**Metabolite changes in Saccharomyces cerevisiae sam1 sam2 double-knockout cells 6 h after S-adenosylmethionine withdrawal**

The sam1 sam2 double knockout in budding yeast cannot synthesize S-adenosylmethionine (SAM), the cell's main methyl donor, and is kept alive by adding SAM to the medium. CEN.PK double-knockout cells grown with SAM were washed into synthetic defined medium lacking it, and metabolites were compared 6 h later with cells at the time of the switch. The study links SAM shortage to reduced lipoylation of mitochondrial TCA-cycle enzymes and to the rerouting of carbon into amino acid synthesis.

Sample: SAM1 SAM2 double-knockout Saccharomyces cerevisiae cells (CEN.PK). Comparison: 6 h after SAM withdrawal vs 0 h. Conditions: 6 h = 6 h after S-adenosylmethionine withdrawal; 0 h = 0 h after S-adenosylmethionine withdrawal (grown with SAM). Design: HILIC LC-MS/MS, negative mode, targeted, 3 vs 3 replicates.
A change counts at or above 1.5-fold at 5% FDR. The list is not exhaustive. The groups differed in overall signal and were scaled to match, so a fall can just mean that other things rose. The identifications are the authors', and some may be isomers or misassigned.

Of 123 compounds tested, 30 were higher and 18 lower in “6 h” than in “0 h”.

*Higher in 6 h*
• Uridine  44x, 3/3 agree
• Trehalose  36x, 3/3 agree
• Carbamoyl phosphate  31x, 3/3 agree
• Uracil  14x, 3/3 agree
• Fumaric acid  10x, 3/3 agree
• Malic acid  10x, 3/3 agree
• 6-Phosphogluconic acid  9.6x, 3/3 agree
• 2-Oxoisovaleric acid  8.4x, 3/3 agree
• cis-Aconitic acid  7.5x, 3/3 agree
• UTP  6.1x, 3/3 agree
• IDP  5.4x, 3/3 agree
• dGDP  5.1x, 3/3 agree
• Kynurenic acid  4x, 3/3 agree
• dGTP  3.8x, 3/3 agree
• Aminoadipic acid  3.6x, 3/3 agree
• Deoxyribose 1-phosphate  3.5x, 3/3 agree
• ATP  3.4x, 3/3 agree
• Phenyllactic acid  3.4x, 3/3 agree
• Allantoic acid  2.7x, 3/3 agree
• Phosphoenolpyruvic acid  2.7x, 3/3 agree
• Indole-3-carboxylic acid  2.6x, 3/3 agree
• UDP-glucose  2.5x, 3/3 agree
• Pantothenic acid  2.5x, 3/3 agree
• Quinolinic acid  2.4x, 3/3 agree
• UDP  2.4x, 3/3 agree
• Glucaric acid  2.3x, 3/3 agree
• NADP+  2.2x, 3/3 agree
• Guanidoacetic acid  2.2x, 3/3 agree
• Xanthosine  1.7x, 3/3 agree

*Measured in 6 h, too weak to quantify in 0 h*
• dTDP  3/3 replicates

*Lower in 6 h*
• Orotic acid  12x, 3/3 agree
• 2-Oxo-4-methylthiobutanoic acid  5.2x, 3/3 agree
• Glycerol 3-phosphate  4.5x, 3/3 agree
• 1,3-Bisphosphoglyceric acid  3.8x, 3/3 agree
• Oxaloacetic acid  3.3x, 3/3 agree
• Thymidine  3.2x, 3/3 agree
• Nicotinic acid  2.9x, 3/3 agree
• 2-Hydroxyphenylacetic acid  2.9x, 3/3 agree
• Inosine  2.9x, 3/3 agree
• Phenylpyruvic acid  2.5x, 3/3 agree
• Hypoxanthine  2.5x, 3/3 agree
• Octulose 1,8-bisphosphate  2.3x, 3/3 agree
• Succinyl-CoA  2.3x, 3/3 agree
• Lactic acid  2.2x, 3/3 agree
• 2-Isopropylmalic acid  2.1x, 3/3 agree
• S-Adenosylhomocysteine  2.1x, 3/3 agree
• Orotidylic acid  1.9x, 3/3 agree
• Deoxyuridine  1.8x, 3/3 agree

Carbamoyl phosphate, uridine and uracil are strongly elevated while orotic acid drops, indicating a block or redirection in pyrimidine synthesis. TCA-cycle intermediates fumarate, malate and cis-aconitate rise, whereas succinyl-CoA and oxaloacetate fall, and 6-phosphogluconate goes up. Because the reference is the culture at the moment of withdrawal, some of the change reflects time in culture as well as SAM loss.